Protein abundance in human SH-SY5Y neuroblastoma cells after mitochondrial depolarisation [1-270 of 6489]

SH-SY5Y is a human neuroblastoma cell line that expresses endogenous Parkin, so it can mount the PINK1–Parkin response to damaged mitochondria. These cells were treated with antimycin A and oligomycin A for 24 hours. The two drugs block respiratory complex III and ATP synthase, which collapses the mitochondrial membrane potential. Whole-cell lysates were digested and fractionated to give a deep view of the proteome.

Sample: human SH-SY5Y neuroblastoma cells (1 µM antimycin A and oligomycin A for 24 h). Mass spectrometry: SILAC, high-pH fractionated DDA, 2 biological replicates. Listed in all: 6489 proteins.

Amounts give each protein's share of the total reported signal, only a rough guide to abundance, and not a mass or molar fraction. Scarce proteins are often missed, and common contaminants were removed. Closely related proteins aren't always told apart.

ACTB (Actin, cytoplasmic 1) [P60709]: 21000 ppm; H4C1 (Histone H4) [P62805]: 19000 ppm; TUBA1B (Tubulin alpha-1B chain) [P68363]: 17000 ppm; H2AC14/H2AC12/H2AC11/… (Histone H2A type 1-J) [Q99878]: 15000 ppm; HSP90AB1 (Heat shock protein HSP 90-beta) [P08238]: 13000 ppm; TUBB2A (Tubulin beta-2A chain) [Q13885]: 13000 ppm; H2BC17/H2BC21/H2BC3 (Histone H2B type 1-O) [P23527]: 13000 ppm; GAPDH (Glyceraldehyde-3-phosphate dehydrogenase) [P04406]: 11000 ppm; HSPA8 (Heat shock cognate 71 kDa protein) [P11142]: 9500 ppm; ENO1 (Alpha-enolase) [P06733]: 8100 ppm; HSP90AA1 (Heat shock protein HSP 90-alpha) [P07900]: 7900 ppm; H3C15 (Histone H3.2) [Q71DI3]: 7500 ppm; EEF1A1/EEF1A1P5 (Elongation factor 1-alpha 1) [P68104]: 7500 ppm; HNRNPA2B1 (Heterogeneous nuclear ribonucleoproteins A2/B1) [P22626]: 7200 ppm.
PKM (Pyruvate kinase PKM) [P14618]: 6800 ppm; PPIA (Peptidyl-prolyl cis-trans isomerase A) [P62937]: 6500 ppm; HNRNPU (Heterogeneous nuclear ribonucleoprotein U) [Q00839]: 6200 ppm; HSPD1 (60 kDa heat shock protein, mitochondrial) [P10809]: 5600 ppm; PRKDC (DNA-dependent protein kinase catalytic subunit) [P78527]: 5100 ppm; FASN (Fatty acid synthase) [P49327]: 4900 ppm; HSP90B1 (Endoplasmin) [P14625]: 4900 ppm; TPI1 (Triosephosphate isomerase) [P60174]: 4600 ppm; CFL1 (Cofilin-1) [P23528]: 4400 ppm; TUBB4B (Tubulin beta-4B chain) [P68371]: 4400 ppm; CLTC (Clathrin heavy chain 1) [Q00610]: 4400 ppm; EEF2 (Elongation factor 2) [P13639]: 4200 ppm; HSPA5 (Endoplasmic reticulum chaperone BiP) [P11021]: 4100 ppm; DYNC1H1 (Cytoplasmic dynein 1 heavy chain 1) [Q14204]: 4000 ppm.
HNRNPA1 (Heterogeneous nuclear ribonucleoprotein A1) [P09651]: 3900 ppm; H1-2 (Histone H1.2) [P16403]: 3900 ppm; PGK1 (Phosphoglycerate kinase 1) [P00558]: 3900 ppm; VIM (Vimentin) [P08670]: 3900 ppm; TUBB (Tubulin beta chain) [P07437]: 3700 ppm; FSCN1 (Fascin) [Q16658]: 3500 ppm; ATP5F1B (ATP synthase F(1) complex subunit beta, mitochondrial) [P06576]: 3500 ppm; YWHAZ (14-3-3 protein zeta/delta) [P63104]: 3500 ppm; LDHA (L-lactate dehydrogenase A chain) [P00338]: 3500 ppm; HNRNPK (Heterogeneous nuclear ribonucleoprotein K) [P61978]: 3400 ppm; UCHL1 (Ubiquitin carboxyl-terminal hydrolase isozyme L1) [P09936]: 3400 ppm; NCL (Nucleolin) [P19338]: 3400 ppm; MDH2 (Malate dehydrogenase, mitochondrial) [P40926]: 3300 ppm; HNRNPM (Heterogeneous nuclear ribonucleoprotein M) [P52272]: 3200 ppm.
PARP1 (Poly [ADP-ribose] polymerase 1) [P09874]: 3200 ppm; PFN1 (Profilin-1) [P07737]: 3100 ppm; PDIA3 (Protein disulfide-isomerase A3) [P30101]: 3100 ppm; H1-5 (Histone H1.5) [P16401]: 3100 ppm; DHX9 (ATP-dependent RNA helicase A) [Q08211]: 3000 ppm; ATP5F1A (ATP synthase F(1) complex subunit alpha, mitochondrial) [P25705]: 3000 ppm; MYH10 (Myosin-10) [P35580]: 3000 ppm; HNRNPD (Heterogeneous nuclear ribonucleoprotein D0) [Q14103]: 2700 ppm; ALDOA (Fructose-bisphosphate aldolase A) [P04075]: 2700 ppm; HNRNPC (Heterogeneous nuclear ribonucleoprotein C) [B4DY08]: 2700 ppm; HMGB2 (High mobility group protein B2) [P26583]: 2600 ppm; CALM3/CALM2/CALM1 (Calmodulin-3) [P0DP25]: 2600 ppm; DPYSL2 (Dihydropyrimidinase-related protein 2) [Q16555]: 2500 ppm; LDHB (L-lactate dehydrogenase B chain) [P07195]: 2500 ppm.
HNRNPA3 (Heterogeneous nuclear ribonucleoprotein A3) [P51991]: 2500 ppm; NONO (Non-POU domain-containing octamer-binding protein) [Q15233]: 2400 ppm; PTBP1 (Polypyrimidine tract-binding protein 1) [P26599]: 2300 ppm; YWHAE (14-3-3 protein epsilon) [P62258]: 2300 ppm; VGF (Neurosecretory protein VGF) [O15240]: 2300 ppm; GANAB (Neutral alpha-glucosidase AB) [Q14697]: 2200 ppm; NME2 (Nucleoside diphosphate kinase B) [P22392]: 2200 ppm; SPTAN1 (Spectrin alpha chain, non-erythrocytic 1) [Q13813]: 2100 ppm; NUMA1 (Nuclear mitotic apparatus protein 1) [Q14980]: 2100 ppm; VCP (Transitional endoplasmic reticulum ATPase) [P55072]: 2100 ppm; GSTP1 (Glutathione S-transferase P) [P09211]: 2100 ppm; HMGB1/HMGB1P1 (High mobility group protein B1) [P09429]: 2100 ppm; NPM1 (Nucleophosmin) [P06748]: 2100 ppm; LMNB1 (Lamin-B1) [P20700]: 2100 ppm.
SFPQ (Splicing factor, proline- and glutamine-rich) [P23246]: 2000 ppm; YWHAQ (14-3-3 protein theta) [P27348]: 2000 ppm; PRDX1 (Peroxiredoxin-1) [Q06830]: 2000 ppm; CKB (Creatine kinase B-type) [P12277]: 2000 ppm; MATR3 (Matrin-3) [A8MXP9]: 2000 ppm; PDIA6 (Protein disulfide-isomerase A6) [Q15084]: 2000 ppm; XRCC5 (X-ray repair cross-complementing protein 5) [P13010]: 2000 ppm; SLC25A6 (ADP/ATP translocase 3) [P12236]: 2000 ppm; GPI (Glucose-6-phosphate isomerase) [P06744]: 2000 ppm; HNRNPL (Heterogeneous nuclear ribonucleoprotein L) [P14866]: 1900 ppm; H2BC9/H2BC18/H2BC14/… (Histone H2B type 1-H) [Q93079]: 1900 ppm; FIG4 (Polyphosphoinositide phosphatase) [Q92562]: 1900 ppm; HSPA1B/HSPA1A (Heat shock 70 kDa protein 1B) [P0DMV9]: 1900 ppm; SPTBN1 (Spectrin beta chain, non-erythrocytic 1) [Q01082]: 1900 ppm.
UBA1 (Ubiquitin-like modifier-activating enzyme 1) [P22314]: 1900 ppm; EIF4A1 (Eukaryotic initiation factor 4A-I) [P60842]: 1900 ppm; LRPPRC (Leucine-rich PPR motif-containing protein, mitochondrial) [P42704]: 1900 ppm; RPL4 (Large ribosomal subunit protein uL4) [P36578]: 1900 ppm; PDIA4 (Protein disulfide-isomerase A4) [P13667]: 1900 ppm; LMNA (Prelamin-A/C) [P02545]: 1900 ppm; KPNB1 (Importin subunit beta-1) [Q14974]: 1900 ppm; TUBB3 (Tubulin beta-3 chain) [Q13509]: 1900 ppm; CCT2 (T-complex protein 1 subunit beta) [P78371]: 1800 ppm; HNRNPR (Heterogeneous nuclear ribonucleoprotein R) [O43390]: 1800 ppm; P4HB (Protein disulfide-isomerase) [P07237]: 1800 ppm; STMN1 (Stathmin) [P16949]: 1800 ppm; RAN (GTP-binding nuclear protein Ran) [P62826]: 1800 ppm; RPS9 (Small ribosomal subunit protein uS4) [P46781]: 1800 ppm.
RPS3A (Small ribosomal subunit protein eS1) [P61247]: 1700 ppm; ACTA1/ACTC1/ACTG2/… (Actin, alpha skeletal muscle) [P68133]: 1700 ppm; RPL3 (Large ribosomal subunit protein uL3) [P39023]: 1700 ppm; ILF3 (Interleukin enhancer-binding factor 3) [Q12906]: 1700 ppm; TCP1 (T-complex protein 1 subunit alpha) [P17987]: 1700 ppm; RBMX (RNA-binding motif protein, X chromosome) [P38159]: 1700 ppm; MAP1B (Microtubule-associated protein 1B) [P46821]: 1700 ppm; TRIM28 (Transcription intermediary factor 1-beta) [Q13263]: 1700 ppm; CCT5 (T-complex protein 1 subunit epsilon) [P48643]: 1700 ppm; CALR (Calreticulin) [P27797]: 1700 ppm; CCT3 (T-complex protein 1 subunit gamma) [P49368]: 1700 ppm; CCT4 (T-complex protein 1 subunit delta) [P50991]: 1600 ppm; RPSA (Small ribosomal subunit protein uS2) [P08865]: 1600 ppm; YWHAG (14-3-3 protein gamma) [P61981]: 1600 ppm.
STIP1 (Stress-induced-phosphoprotein 1) [P31948]: 1600 ppm; CCT6A (T-complex protein 1 subunit zeta) [P40227]: 1600 ppm; RPS4X (Small ribosomal subunit protein eS4, X isoform) [P62701]: 1600 ppm; MYH9 (Myosin-9) [P35579]: 1600 ppm; TKT (Transketolase) [P29401]: 1600 ppm; FLNA (Filamin-A) [P21333]: 1600 ppm; CCT8 (T-complex protein 1 subunit theta) [P50990]: 1500 ppm; SNRNP200 (U5 small nuclear ribonucleoprotein 200 kDa helicase) [O75643]: 1500 ppm; PARK7 (Parkinson disease protein 7) [Q99497]: 1500 ppm; EIF5A/EIF5AL1 (Eukaryotic translation initiation factor 5A-1) [P63241]: 1500 ppm; PRPF8 (Pre-mRNA-processing-splicing factor 8) [Q6P2Q9]: 1500 ppm; HSPB1 (Heat shock protein beta-1) [P04792]: 1500 ppm; RPS3 (Small ribosomal subunit protein uS3) [P23396]: 1400 ppm; ACAP2 (Arf-GAP with coiled-coil, ANK repeat and PH domain-containing protein 2) [Q15057]: 1400 ppm.
CCT7 (T-complex protein 1 subunit eta) [Q99832]: 1400 ppm; HNRNPH1 (Heterogeneous nuclear ribonucleoprotein H) [P31943]: 1400 ppm; SSB (Lupus La protein) [P05455]: 1400 ppm; GDI2 (Rab GDP dissociation inhibitor beta) [P50395]: 1400 ppm; GNB1 (Guanine nucleotide-binding protein G(I)/G(S)/G(T) subunit beta-1) [P62873]: 1400 ppm; LGALS1 (Galectin-1) [P09382]: 1400 ppm; PGAM1 (Phosphoglycerate mutase 1) [P18669]: 1400 ppm; RPL5 (Large ribosomal subunit protein uL18) [P46777]: 1400 ppm; TUBB8 (Tubulin beta-8 chain) [Q3ZCM7]: 1400 ppm; H2AZ2/H2AZ1 (Histone H2A.V) [Q71UI9]: 1300 ppm; DPYSL3 (Dihydropyrimidinase-related protein 3) [Q14195]: 1300 ppm; TLN1 (Talin-1) [Q9Y490]: 1300 ppm; PPIB (Peptidyl-prolyl cis-trans isomerase B) [P23284]: 1300 ppm; TPM4 (Tropomyosin alpha-4 chain) [P67936]: 1300 ppm.
RPLP1 (Large ribosomal subunit protein P1) [P05386]: 1300 ppm; RPL7A (Large ribosomal subunit protein eL8) [P62424]: 1300 ppm; HSPA9 (Stress-70 protein, mitochondrial) [P38646]: 1300 ppm; FKBP4 (Peptidyl-prolyl cis-trans isomerase FKBP4) [Q02790]: 1300 ppm; DDX5 (Probable ATP-dependent RNA helicase DDX5) [P17844]: 1300 ppm; DDX39B (Spliceosome RNA helicase DDX39B) [Q13838]: 1300 ppm; RPL6 (Large ribosomal subunit protein eL6) [Q02878]: 1300 ppm; MACROH2A1 (Core histone macro-H2A.1) [O75367]: 1300 ppm; GTF2I (General transcription factor II-I) [A0A494C1K3]: 1200 ppm; ARHGDIA (Rho GDP-dissociation inhibitor 1) [P52565]: 1200 ppm; DKFZp686J1372 (Epididymis luminal protein 189) [Q5HYB6]: 1200 ppm; EPRS1 (Bifunctional glutamate/proline--tRNA ligase) [P07814]: 1200 ppm; RPS8 (Small ribosomal subunit protein eS8) [P62241]: 1200 ppm; RPL7 (Large ribosomal subunit protein uL30) [P18124]: 1200 ppm.
RPS7 (Small ribosomal subunit protein eS7) [P62081]: 1200 ppm; RACK1 (Small ribosomal subunit protein RACK1) [P63244]: 1200 ppm; PCBP1 (Poly(rC)-binding protein 1) [Q15365]: 1100 ppm; CRMP1 (Dihydropyrimidinase-related protein 1) [Q14194]: 1100 ppm; RPS2 (Small ribosomal subunit protein uS5) [P15880]: 1100 ppm; GNAS (Guanine nucleotide-binding protein G(s) subunit alpha isoforms short) [P63092]: 1100 ppm; XRCC6 (X-ray repair cross-complementing protein 6) [P12956]: 1100 ppm; PAICS (Bifunctional phosphoribosylaminoimidazole carboxylase/phosphoribosylaminoimidazole succinocarboxamide synthetase) [P22234]: 1100 ppm; EIF3A (Eukaryotic translation initiation factor 3 subunit A) [Q14152]: 1100 ppm; HYOU1 (Hypoxia up-regulated protein 1) [Q9Y4L1]: 1100 ppm; RPL10A (Large ribosomal subunit protein uL1) [P62906]: 1100 ppm; HSPA4 (Heat shock 70 kDa protein 4) [P34932]: 1100 ppm; PRDX2 (Peroxiredoxin-2) [P32119]: 1100 ppm; SUPT16H (FACT complex subunit SPT16) [Q9Y5B9]: 1100 ppm.
AKR1B1 (Aldo-keto reductase family 1 member B1) [P15121]: 1100 ppm; ACTN1 (Alpha-actinin-1) [P12814]: 1100 ppm; H2AC6 (Histone H2A type 1-C) [Q93077]: 1100 ppm; TAGLN2 (Transgelin-2) [P37802]: 1100 ppm; ILF2 (Interleukin enhancer-binding factor 2) [Q12905]: 1100 ppm; CACYBP (Calcyclin-binding protein) [Q9HB71]: 1100 ppm; DBH (Dopamine beta-hydroxylase) [P09172]: 1100 ppm; PRDX6 (Peroxiredoxin-6) [P30041]: 1100 ppm; SOD1 (Superoxide dismutase [Cu-Zn]) [P00441]: 1100 ppm; KIF21A (Kinesin-like protein KIF21A) [Q7Z4S6]: 1100 ppm; PABPC1 (Polyadenylate-binding protein 1) [P11940]: 1100 ppm; RPS6 (Small ribosomal subunit protein eS6) [P62753]: 1100 ppm; CAND1 (Cullin-associated NEDD8-dissociated protein 1) [Q86VP6]: 1000 ppm; ENO2 (Gamma-enolase) [P09104]: 1000 ppm.
SND1 (Staphylococcal nuclease domain-containing protein 1) [Q7KZF4]: 1000 ppm; H3-7 (Histone H3-7) [Q5TEC6]: 1000 ppm; EEF1G (Elongation factor 1-gamma) [P26641]: 1000 ppm; CANX (Calnexin) [P27824]: 1000 ppm; ALYREF (THO complex subunit 4) [Q86V81]: 1000 ppm; EEF1A2 (Elongation factor 1-alpha 2) [Q05639]: 1000 ppm; SRSF3 (Serine/arginine-rich splicing factor 3) [P84103]: 1000 ppm; H2AX (Histone H2AX) [P16104]: 1000 ppm; RUVBL2 (RuvB-like 2) [Q9Y230]: 990 ppm; RUVBL1 (RuvB-like 1) [Q9Y265]: 990 ppm; SEPTIN7 (Septin-7) [Q16181]: 990 ppm; CAP1 (Adenylyl cyclase-associated protein 1) [Q01518]: 990 ppm; RPL13 (Large ribosomal subunit protein eL13) [P26373]: 980 ppm; SNRPD1 (Small nuclear ribonucleoprotein Sm D1) [P62314]: 980 ppm.
RPLP0 (Large ribosomal subunit protein uL10) [P05388]: 980 ppm; RPL10 (Large ribosomal subunit protein uL16) [P27635]: 960 ppm; HADHA (Trifunctional enzyme subunit alpha, mitochondrial) [P40939]: 960 ppm; ANP32A (Acidic leucine-rich nuclear phosphoprotein 32 family member A) [P39687]: 950 ppm; MIF (Macrophage migration inhibitory factor) [P14174]: 950 ppm; SF3B1 (Splicing factor 3B subunit 1) [O75533]: 950 ppm; LARS1 (Leucine--tRNA ligase, cytoplasmic) [Q9P2J5]: 950 ppm; RPL30 (Large ribosomal subunit protein eL30) [P62888]: 950 ppm; RPL8 (Large ribosomal subunit protein uL2) [P62917]: 940 ppm; TPR (Nucleoprotein TPR) [P12270]: 940 ppm; PHB2 (Prohibitin-2) [Q99623]: 940 ppm; RBP1 (Retinol binding protein 1) [A0A0A0MQT0]: 920 ppm; H1-10 (Histone H1.10) [Q92522]: 920 ppm; HSD17B10 (3-hydroxyacyl-CoA dehydrogenase type-2) [Q99714]: 920 ppm.
PPP2R1A (Serine/threonine-protein phosphatase 2A 65 kDa regulatory subunit A alpha isoform) [P30153]: 910 ppm; RPS18 (Small ribosomal subunit protein uS13) [P62269]: 910 ppm; RPS11 (Small ribosomal subunit protein uS17) [P62280]: 900 ppm; TUFM (Elongation factor Tu, mitochondrial) [P49411]: 900 ppm; SEPTIN9 (Septin-9) [Q9UHD8]: 890 ppm; MDH1 (Malate dehydrogenase, cytoplasmic) [P40925]: 890 ppm; GOT2 (Aspartate aminotransferase, mitochondrial) [P00505]: 880 ppm; HSPH1 (Heat shock protein 105 kDa) [Q92598]: 880 ppm; RPL9 (Large ribosomal subunit protein uL6) [P32969]: 880 ppm; RPL18 (Large ribosomal subunit protein eL18) [Q07020]: 880 ppm; RANBP1 (Ran-specific GTPase-activating protein) [P43487]: 870 ppm; ACLY (ATP-citrate synthase) [P53396]: 870 ppm; PEBP1 (Phosphatidylethanolamine-binding protein 1) [P30086]: 870 ppm; DPYSL5 (Dihydropyrimidinase-related protein 5) [Q9BPU6]: 860 ppm.
RPS16 (Small ribosomal subunit protein uS9) [P62249]: 860 ppm; SYNCRIP (Heterogeneous nuclear ribonucleoprotein Q) [O60506]: 850 ppm; DDX21 (Nucleolar RNA helicase 2) [Q9NR30]: 850 ppm; PHB1 (Prohibitin 1) [P35232]: 840 ppm; SSRP1 (FACT complex subunit SSRP1) [Q08945]: 830 ppm; EIF4A3 (Eukaryotic initiation factor 4A-III) [P38919]: 830 ppm; KHSRP (Far upstream element-binding protein 2) [Q92945]: 830 ppm; RPN1 (Dolichyl-diphosphooligosaccharide--protein glycosyltransferase subunit 1) [P04843]: 820 ppm; INA (Alpha-internexin) [Q16352]: 810 ppm; HNRNPDL (Heterogeneous nuclear ribonucleoprotein D-like) [O14979]: 810 ppm; RPS27A (Ubiquitin-ribosomal protein eS31 fusion protein) [P62979]: 810 ppm; EFTUD2 (116 kDa U5 small nuclear ribonucleoprotein component) [Q15029]: 800 ppm; RPS13 (Small ribosomal subunit protein uS15) [P62277]: 800 ppm; RPL12 (Large ribosomal subunit protein uL11) [P30050]: 800 ppm.
KTN1 (Kinectin) [Q86UP2]: 800 ppm; SF3B3 (Splicing factor 3B subunit 3) [Q15393]: 800 ppm; SRSF1 (Serine/arginine-rich splicing factor 1) [Q07955]: 800 ppm; ATIC (Bifunctional purine biosynthesis protein ATIC) [P31939]: 780 ppm; CSE1L (Exportin-2) [P55060]: 780 ppm; IPO5 (Importin-5) [O00410]: 780 ppm; TOP2B (DNA topoisomerase 2-beta) [Q02880]: 780 ppm; RTL1 (Retrotransposon-like protein 1) [A6NKG5]: 780 ppm; TUBA1A/TUBA3D/TUBA3C (Tubulin alpha-1A chain) [Q71U36]: 780 ppm; DHX15 (ATP-dependent RNA helicase DHX15) [O43143]: 770 ppm; HMGN2 (Non-histone chromosomal protein HMG-17) [P05204]: 770 ppm; SEPTIN2 (Septin-2) [Q15019]: 770 ppm; SERBP1 (SERPINE1 mRNA-binding protein 1) [Q8NC51]: 760 ppm; RCC2 (Protein RCC2) [Q9P258]: 750 ppm.
DDB1 (DNA damage-binding protein 1) [Q16531]: 750 ppm; RPS5 (Small ribosomal subunit protein uS7) [P46782]: 750 ppm; HNRNPUL2 (Heterogeneous nuclear ribonucleoprotein U-like protein 2) [Q1KMD3]: 750 ppm; VDAC1 (Non-selective voltage-gated ion channel VDAC1) [P21796]: 750 ppm; LRRC59 (Leucine-rich repeat-containing protein 59) [Q96AG4]: 740 ppm; PA2G4 (Proliferation-associated protein 2G4) [Q9UQ80]: 730 ppm; HNRNPA0 (Heterogeneous nuclear ribonucleoprotein A0) [Q13151]: 730 ppm; DARS1 (Aspartate--tRNA ligase, cytoplasmic) [P14868]: 730 ppm; RPL23A (Large ribosomal subunit protein uL23) [P62750]: 730 ppm; FUS (RNA-binding protein FUS) [P35637]: 720 ppm; RPL15 (Large ribosomal subunit protein eL15) [P61313]: 720 ppm; GDI1 (Rab GDP dissociation inhibitor alpha) [P31150]: 720 ppm; FUBP1 (Far upstream element-binding protein 1) [Q96AE4]: 720 ppm; RPL26 (Large ribosomal subunit protein uL24) [P61254]: 720 ppm.
RPL27 (Large ribosomal subunit protein eL27) [P61353]: 720 ppm; RPS12 (Small ribosomal subunit protein eS12) [P25398]: 710 ppm; RARS1 (Arginine--tRNA ligase, cytoplasmic) [P54136]: 710 ppm; GART (Trifunctional purine biosynthetic protein adenosine-3) [P22102]: 710 ppm.

The most abundant proteins are cytoskeletal, histone, chaperone and glycolytic ones, as in most cultured cells. The neuronal deubiquitylase UCHL1 ranks among the top few dozen, which fits the neuroblastoma origin of the line. Mitochondrial proteins such as HSPD1, ATP synthase subunits and MDH2 are still prominent after a day of depolarisation. Values are each protein's share of the total measured intensity, not absolute amounts.